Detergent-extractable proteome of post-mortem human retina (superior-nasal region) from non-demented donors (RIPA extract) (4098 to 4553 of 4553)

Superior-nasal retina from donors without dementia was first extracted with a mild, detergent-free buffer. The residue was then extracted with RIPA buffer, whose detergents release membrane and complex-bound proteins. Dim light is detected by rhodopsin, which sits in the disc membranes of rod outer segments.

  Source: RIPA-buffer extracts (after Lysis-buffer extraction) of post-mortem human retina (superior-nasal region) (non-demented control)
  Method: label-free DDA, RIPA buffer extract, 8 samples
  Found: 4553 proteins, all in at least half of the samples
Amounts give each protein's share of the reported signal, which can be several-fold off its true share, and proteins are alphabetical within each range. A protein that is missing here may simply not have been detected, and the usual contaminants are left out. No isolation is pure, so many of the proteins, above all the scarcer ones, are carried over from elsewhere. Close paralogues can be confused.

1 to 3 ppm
  ABCB10  known location: mitochondrion
  ACSS2  known location: cytoplasm and cytosol
  ACSS3  known location: mitochondrion
  ADGRG1  known location: cell membrane and secreted
  ADH1C  known location: cytoplasm
  ADIPOR1  known location: cell membrane
  AGA  known location: lysosome
  AGO3  known location: cytoplasm and p-body
  AKAP8  known location: nucleus and nucleolus
  ALDH18A1  known location: mitochondrion
  AP3B1  known location: cytoplasmic vesicle and clathrin-coated vesicle membrane
  APC2  known location: cytoplasm and cytoskeleton
  APPL2  known location: early endosome membrane and nucleus
  ARF6  known location: cytoplasm and cytosol
  ARFGAP2  known location: cytoplasm and Golgi
  ATCAY  known location: cell projection and axon
  ATXN2  known location: cytoplasm
  BAG4  known location: cytoplasm
  BBS1  known location: cell projection and cilium membrane
  BBS9  known location: cytoplasm and cytoskeleton
  BCR  known location: postsynaptic density and cell projection
  BOD1L1  known location: chromosome
  BOLA1  known location: mitochondrion
  BRCA1  known location: nucleus and chromosome
  BST1  known location: cell membrane
  C15orf40
  C19orf25
  C3orf18  known location: membrane
  CACNG5  known location: membrane and postsynaptic density membrane
  CACNG8  known location: cell membrane and postsynaptic density membrane
  CAMK2N1  known location: synapse and cell projection
  CAPRIN2  known location: cytoplasm and mitochondrion
  CASZ1  known location: nucleus
  CAVIN2  known location: cytoplasm and cytosol
  CBR4  known location: mitochondrion
  CCDC50  known location: cytoplasm
  CDH20  known location: cell membrane
  CEP41  known location: cytoplasm and cytoskeleton
  CIAO1  known location: cytoplasm
  CIAO2A  known location: cytoplasm
  CIZ1  known location: nucleus
  CNNM4  known location: cell membrane
  CNOT3  known location: cytoplasm and nucleus
  COA4  known location: mitochondrion
  COA7  known location: mitochondrion
  COL28A1  known location: secreted and extracellular space
  COL4A5  known location: secreted and extracellular space
  COL6A1  known location: secreted and extracellular space
  COPG1  known location: cytoplasm and Golgi
  COX15  known location: mitochondrion
  COX19  known location: cytoplasm and cytosol
  CPNE5  known location: perikaryon and cell projection
  CSDC2  known location: nucleus and cytoplasm
  CTNNBL1  known location: nucleus and cytoplasm
  CTSL  known location: lysosome and apical cell membrane
  CUX1  known location: nucleus
  CYTH3  known location: cytoplasm and cytosol
  DAAM1  known location: cytoplasm and cytoskeleton
  DCAF11
  DCN  known location: secreted and extracellular space
  DKC1  known location: nucleus and nucleolus
  DNAJC12  known location: cytoplasm
  DPY19L3  known location: endoplasmic reticulum
  DTNBP1  known location: cytoplasm and cytoplasmic vesicle membrane
  EHBP1  known location: cytoplasm and membrane
  EIF2B4  known location: cytoplasm and cytosol
  EIF3K  known location: nucleus and cytoplasm
  EIF4EBP2  known location: cytoplasm and nucleus
  ELFN2  known location: membrane
  ELN  known location: secreted and extracellular space
  EPS8  known location: cytoplasm and cell cortex
  F9  known location: secreted
  FAM131B
  FIBCD1  known location: membrane
  FLT1  known location: cell membrane and endosome
  FMN1  known location: nucleus and cytoplasm
  FZD7  known location: cell membrane and endosome membrane
  GABRA3  known location: postsynaptic cell membrane and cell membrane
  GABRB2  known location: postsynaptic cell membrane and cell membrane
  GAMT
  GATAD2A  known location: nucleus and chromosome
  GIT2
  GOLGA4  known location: cytoplasm and Golgi
  GSDME  known location: cell membrane and cytoplasm
  HARS2  known location: mitochondrion
  HLA-DQB1  known location: cell membrane and endoplasmic reticulum
  IFITM1  known location: cell membrane and lysosome
  IGBP1  known location: cytoplasm
  IGFBP6  known location: secreted
  IGHV3-7  known location: secreted and cell membrane
  IGKV3D-20  known location: secreted and cell membrane
  IGKV4-1  known location: secreted and cell membrane
  IGLV1-47  known location: secreted and cell membrane
  IGLV3-21  known location: secreted and cell membrane
  IKBKG  known location: cytoplasm and nucleus
  ILK  known location: cell junction and focal adhesion
  INPP5F  known location: membrane and clathrin-coated pit
  INSR  known location: cell membrane and late endosome
  IRF2BPL  known location: nucleus
  ITCH  known location: cell membrane and cytoplasm
  ITGAX  known location: membrane
  KATNB1  known location: cytoplasm and cytoskeleton
  KCNJ14  known location: membrane
  KDM3B  known location: nucleus
  KDR  known location: cell junction and endoplasmic reticulum
  KIAA0319L  known location: cytoplasmic granule membrane and Golgi
  KIAA1549L  known location: membrane
  KIRREL1  known location: cell membrane
  KPNA3  known location: cytoplasm and nucleus
  KPNA4  known location: cytoplasm and nucleus
  LBH  known location: nucleus and cytoplasm
  LIMS1  known location: cell junction and focal adhesion
  LMTK3  known location: membrane and cell projection
  LPA
  LRRC1  known location: cytoplasm and membrane
  LTF  known location: secreted and cytoplasmic granule
  MAN1C1  known location: Golgi
  MANBA  known location: lysosome
  MAP2K6  known location: nucleus and cytoplasm
  MBLAC1  known location: cytoplasm and cytosol
  MCTP1  known location: cytoplasmic vesicle and secretory vesicle
  MFAP1  known location: nucleus
  MGLL  known location: cytoplasm and cytosol
  MIER1  known location: nucleus and cytoplasm
  MINDY2
  MLST8  known location: lysosome and cytoplasm
  MOXD1  known location: endoplasmic reticulum
  MRPL17  known location: mitochondrion
  MRPL22  known location: mitochondrion
  MRPL24  known location: mitochondrion
  MRPL27  known location: mitochondrion
  MRPL41  known location: mitochondrion
  MRPS7  known location: mitochondrion
  MRTFB  known location: nucleus
  MRTO4  known location: nucleus and nucleolus
  MTA1  known location: nucleus and cytoplasm
  MTCL1  known location: lateral cell membrane and apical cell membrane
  MTFR1L  known location: mitochondrion
  MTUS2  known location: cytoplasm and cytoskeleton
  MUSTN1  known location: nucleus and cytoplasm
  NAGLU  known location: lysosome
  NHLRC3  known location: secreted
  NHSL1
  NIPBL  known location: nucleus and chromosome
  NLGN1  known location: cell membrane and postsynaptic density
  NMT2  known location: cytoplasm and membrane
  NRAS  known location: cell membrane and Golgi
  NRP1  known location: secreted and mitochondrion
  NTMT1  known location: nucleus
  NUDT12  known location: cytoplasm and peroxisome
  NUDT18
  NUP50  known location: nucleus and nuclear pore complex
  NUP85  known location: nucleus and nuclear pore complex
  NXN  known location: cytoplasm and cytosol
  OARD1  known location: nucleus and nucleoplasm
  OCLN  known location: cell membrane and cell junction
  OTUD7B  known location: cytoplasm and nucleus
  PAAF1
  PALMD  known location: cytoplasm and cell projection
  PCDH10  known location: cell membrane
  PCSK2  known location: cytoplasmic vesicle and secretory vesicle
  PDCL3  known location: cytoplasm and perinuclear region
  PDE1A
  PDLIM4  known location: cytoplasm and cytoskeleton
  PGGT1B
  PHACTR1  known location: cytoplasm and synapse
  PHIP  known location: nucleus
  PIP5KL1  known location: cytoplasm and membrane
  PIPOX  known location: peroxisome
  PITPNM1  known location: cytoplasm and Golgi
  PKP1  known location: cell junction and desmosome
  PLCB2
  PLTP  known location: secreted and nucleus
  PLXNA2  known location: cell membrane
  PPCDC
  PPIL4  known location: nucleus
  PPM1F
  PPP1R21  known location: early endosome
  PPP1R8  known location: nucleus and cytoplasm
  PPP4R2  known location: cytoplasm and cytoskeleton
  PPP6R1  known location: cytoplasm
  PRKAA1  known location: cytoplasm and nucleus
  PRKAG1
  PSD2  known location: cell membrane and cell projection
  PSME3  known location: nucleus and cytoplasm
  QPCT  known location: secreted
  RAB31  known location: Golgi and early endosome
  RAB6D
  RABGEF1  known location: cytoplasm and early endosome
  RABIF
  RALGAPA1  known location: cytoplasm and nucleus
  RAMAC  known location: nucleus
  RAPGEF1  known location: early endosome
  RAPGEF2  known location: cytoplasm and perinuclear region
  RAPH1  known location: cell membrane and cell projection
  RCC1  known location: nucleus and chromosome
  RNF2  known location: nucleus and cytoplasm
  RNF214
  ROR2  known location: cell membrane
  RPL37A  known location: cytoplasm
  RPRD1A  known location: nucleus
  RPRD2
  RSL1D1  known location: nucleus and nucleolus
  SASH1  known location: cytoplasm
  SDK2  known location: cell membrane and synapse
  SDSL
  SEMA3B  known location: secreted and endoplasmic reticulum
  SEZ6  known location: cell membrane
  SH3PXD2B  known location: cytoplasm and cell projection
  SIRT5  known location: mitochondrion and cytoplasm
  SLC25A10  known location: mitochondrion
  SLC2A13  known location: cell membrane
  SLC38A1  known location: cell membrane
  SLC38A2  known location: cell membrane
  SLC39A7  known location: endoplasmic reticulum and Golgi
  SLC4A1AP  known location: nucleus and cytoplasm
  SLC4A3  known location: cell membrane
  SLC4A8  known location: apical cell membrane and basolateral cell membrane
  SMAP1  known location: cell membrane
  SOWAHC
  SPEG  known location: nucleus
  SPHK1  known location: cytoplasm and nucleus
  SPNS1  known location: lysosome and mitochondrion
  SRP68  known location: cytoplasm and nucleus
  STXBP5L  known location: cytoplasm and cell membrane
  TANGO2  known location: cytoplasm and mitochondrion
  TECTB  known location: cell membrane and secreted
  TIA1  known location: nucleus and cytoplasm
  TINAGL1  known location: secreted
  TM9SF4  known location: membrane and Golgi
  TMEM126B  known location: mitochondrion
  TMEM259  known location: endoplasmic reticulum
  TMT1B  known location: endoplasmic reticulum and lipid droplet
  TNPO2  known location: cytoplasm and nucleus
  TNS2  known location: cell junction and focal adhesion
  TOP1  known location: nucleus and nucleolus
  TSFM  known location: mitochondrion
  TSPAN10  known location: cell membrane
  TTBK1  known location: cytoplasm
  TTYH3  known location: cell membrane
  TWSG1  known location: secreted
  UBE2E2
  UBE2Z  known location: cytoplasm and nucleus
  UBE3A  known location: cytoplasm and nucleus
  UNK  known location: cytoplasm
  UPB1  known location: cytoplasm
  VWF  known location: secreted and extracellular space
  WBP1L  known location: membrane
  WDR13  known location: nucleus
  WDR91  known location: early endosome membrane and late endosome membrane
  WTAP  known location: nucleus and nucleoplasm
  YTHDF2  known location: cytoplasm and cytosol
  YTHDF3  known location: cytoplasm and cytosol
  ZFP91  known location: nucleus
  ZYG11B  known location: cytoplasm

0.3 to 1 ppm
  A0A0J9YY99, Ig-like domain-containing protein
  AARSD1  known location: cytoplasm
  ADAM15  known location: endomembrane system and cell junction
  ADGRA1  known location: membrane
  AFAP1L2  known location: cytoplasm
  AKAP13  known location: cytoplasm and cytosol
  AP3M1  known location: Golgi and cytoplasmic vesicle membrane
  ASAP2  known location: cytoplasm and Golgi
  ASDURF  known location: cytoplasm
  ASTN1  known location: cell membrane and perikaryon
  ATP2A1  known location: endoplasmic reticulum and sarcoplasmic reticulum membrane
  ATP6V1B1  known location: apical cell membrane and basolateral cell membrane
  BDNF  known location: secreted
  BEGAIN  known location: cytoplasm and membrane
  BMERB1
  C1orf21
  C1QB  known location: secreted and cell surface
  CAB39L
  CACNB2  known location: cell membrane and sarcolemma
  CAMSAP1  known location: cytoplasm and cytoskeleton
  CCDC177
  CCN3  known location: secreted and cytoplasm
  CDHR1  known location: cell membrane
  CDKL5  known location: nucleus and cytoplasm
  CFHR3  known location: secreted
  CHRDL1  known location: secreted
  CIC  known location: nucleus
  CNGA2  known location: cell projection and cilium membrane
  CNK3/IPCEF1
  COL4A4  known location: secreted and extracellular space
  CPAMD8  known location: secreted and cell membrane
  CPOX  known location: mitochondrion
  CRTC1  known location: cytoplasm and nucleus
  CSNK1D  known location: cytoplasm and nucleus
  CSTF3  known location: nucleus
  CTSC  known location: lysosome
  CUL2  known location: nucleus
  DAB2IP  known location: cytoplasm and cell membrane
  DCC  known location: membrane
  DERPC  known location: nucleus
  DGUOK  known location: mitochondrion
  DLGAP3  known location: cell membrane and postsynaptic density
  DMAC2L  known location: mitochondrion
  DNASE2  known location: lysosome
  DNM2  known location: cytoplasm and cytoskeleton
  DNM3  known location: cytoplasm and cytoskeleton
  DRG2  known location: nucleus and cytoplasm
  DUSP23  known location: cytoplasm and cytosol
  ECM1  known location: secreted and extracellular space
  EDNRB  known location: cell membrane
  EFEMP2  known location: secreted and extracellular space
  EFR3B  known location: cell membrane and cytoplasm
  EIF5B  known location: cytoplasm
  EXOSC7  known location: nucleus and nucleolus
  FABP6  known location: cytoplasm and membrane
  FAM171A1  known location: cell membrane
  FAM50B
  FBXO17
  FNBP1  known location: cytoplasm and cytoskeleton
  FOLR2  known location: cell membrane and secreted
  FRMD4A  known location: cytoplasm and cytoskeleton
  FZD2  known location: membrane and cell membrane
  GALC  known location: lysosome
  GFM1  known location: mitochondrion
  GJA3  known location: cell membrane and cell junction
  GK2  known location: mitochondrion and cytoplasm
  GPALPP1
  GPN1  known location: cytoplasm and nucleus
  GPRASP2
  GRIK1  known location: cell membrane and postsynaptic cell membrane
  GRIN2B  known location: cell membrane and postsynaptic cell membrane
  GRK7  known location: membrane
  GSK3B  known location: cytoplasm and nucleus
  GTPBP1  known location: cytoplasm
  GUCY1A2  known location: cytoplasm
  HDHD3
  HECW2  known location: cytoplasm and cytoskeleton
  HSD17B14  known location: cytoplasm
  HSPA14  known location: cytoplasm and cytosol
  HSPB2  known location: cytoplasm and nucleus
  ICA1  known location: cytoplasm and cytosol
  IFI30  known location: secreted and lysosome
  IGFALS  known location: secreted and extracellular space
  IGFBP5  known location: secreted and cytoplasm
  IGHV3-15  known location: secreted and cell membrane
  IGLV3-10  known location: secreted and cell membrane
  IGLV3-25  known location: secreted and cell membrane
  IPO9  known location: cytoplasm and nucleus
  IRF2BP2  known location: cytoplasm and nucleus
  ITGB3  known location: cell membrane and cell projection
  KCTD16  known location: presynaptic cell membrane and postsynaptic cell membrane
  LARS2  known location: mitochondrion
  LENEP
  LIN7B  known location: cell membrane and basolateral cell membrane
  LLGL1  known location: early endosome membrane and Golgi
  LRTM2  known location: membrane
  LYSMD1
  MACROH2A2  known location: nucleus and chromosome
  MAP2K4  known location: cytoplasm and nucleus
  MARK2  known location: cell membrane and cytoplasm
  MB  known location: cytoplasm and sarcoplasm
  MDGA1  known location: cell membrane
  MEIS2  known location: nucleus and cytoplasm
  MOBP  known location: cytoplasm and perinuclear region
  MRGBP  known location: nucleus
  MRPL21  known location: mitochondrion
  MRPL28  known location: mitochondrion
  MRPL44  known location: mitochondrion
  MRPL45  known location: mitochondrion
  MRPL47  known location: mitochondrion
  MYO1C  known location: cytoplasm and nucleus
  NDE1  known location: cytoplasm and cytoskeleton
  NDUFAF8  known location: mitochondrion
  NELL2  known location: secreted
  NIBAN2  known location: cytoplasm and cytosol
  NOP56  known location: nucleus and nucleolus
  NPDC1  known location: membrane
  NUDT2
  NUP43  known location: chromosome and centromere
  NYAP2
  OSBPL8  known location: endoplasmic reticulum and nucleus
  P2RX7  known location: cell membrane
  PBX1  known location: nucleus
  PENK  known location: cytoplasmic vesicle and secretory vesicle
  PHACTR4  known location: cytoplasm and cell projection
  PIANP  known location: membrane
  PIP5K1C  known location: cell membrane and endomembrane system
  PLCH2  known location: cytoplasm and cell membrane
  PLCL1  known location: cytoplasm
  PLCXD3  known location: cytoplasm
  PLPPR3  known location: membrane
  PLXNA3  known location: cell membrane
  POLR2C  known location: nucleus
  POU2F1  known location: nucleus
  PPP1R1C  known location: cytoplasm
  PPP4R3A  known location: cytoplasm and cytoskeleton
  PPP4R4  known location: cytoplasm
  PRELID1  known location: mitochondrion
  PRODH  known location: mitochondrion
  PTPN13  known location: cytoplasm and cytoskeleton
  PTPN23  known location: nucleus and cytoplasm
  PTPRF  known location: membrane
  RAB12  known location: recycling endosome membrane and lysosome
  RAB22A  known location: endosome membrane and cell membrane
  RABGAP1  known location: cytoplasm and cytosol
  RABGGTB
  RBFOX2  known location: nucleus and cytoplasm
  RBM4B  known location: nucleus and nucleolus
  RCAN2
  RCSD1
  RNASE4  known location: secreted
  S100A2
  SAP30BP  known location: nucleus
  SATB2  known location: nucleus
  SCAF8  known location: nucleus
  SCRIB  known location: cell membrane and cell junction
  SFN  known location: cytoplasm and nucleus
  SGCE  known location: cell membrane and sarcolemma
  SLC13A3  known location: cell membrane
  SLC38A10  known location: membrane
  SLC7A2  known location: cell membrane
  SOSTDC1  known location: secreted
  SRPRA  known location: endoplasmic reticulum
  SRR
  STMN2  known location: cytoplasm and perinuclear region
  STUM  known location: membrane
  SV2C  known location: cytoplasmic vesicle and secretory vesicle
  SYNE2  known location: nucleus and sarcoplasmic reticulum membrane
  SYT12  known location: cytoplasmic vesicle and secretory vesicle
  SYT5  known location: cytoplasmic vesicle and secretory vesicle
  TANC1  known location: postsynaptic density
  TIAM2  known location: cytoplasm and cell projection
  TIMM23  known location: mitochondrion
  TIMMDC1  known location: mitochondrion
  TMEM114  known location: cell junction and tight junction
  TMSB10  known location: cytoplasm and cytoskeleton
  TP53BP2  known location: cytoplasm and perinuclear region
  TPSAB1  known location: secreted
  TRIAP1  known location: mitochondrion
  TRIP6  known location: cytoplasm and cytoskeleton
  TRMT1  known location: mitochondrion and nucleus
  TXNDC15  known location: cell projection and cilium membrane
  TYRO3  known location: cell membrane
  UBE2J1  known location: endoplasmic reticulum
  UBE4A  known location: cytoplasm
  UMPS
  USP31
  VWA5A
  WDR48  known location: nucleus and cytoplasm
  XRN2  known location: nucleus and nucleolus
  ZFYVE19  known location: cytoplasm and cytoskeleton
  ZNF768  known location: nucleus and chromosome

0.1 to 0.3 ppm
  EGLN1  known location: cytoplasm and nucleus
  FCGRT  known location: cell membrane and endosome membrane
  MYO5B  known location: cytoplasm
  NRP2  known location: membrane and secreted
  PTPRU  known location: cell junction and cell membrane
  TCEAL1  known location: nucleus
  VIRMA  known location: nucleus and nucleoplasm

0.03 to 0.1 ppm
  WNT2B  known location: secreted and extracellular space

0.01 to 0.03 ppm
  IGKV2-29  known location: secreted and cell membrane